**Neurospora crassa NCU09843 WD repeat containing protein 57**

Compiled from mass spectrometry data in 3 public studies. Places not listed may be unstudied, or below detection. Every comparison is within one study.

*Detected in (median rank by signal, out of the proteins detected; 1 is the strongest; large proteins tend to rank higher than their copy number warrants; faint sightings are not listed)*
cultured cells [no. 1200 of 3200 (2 studies, 890 to 1500)]
conidia [no. 1300 of 3600 (1 study)]
mycelium [no. 2100 of 3600 (1 study)]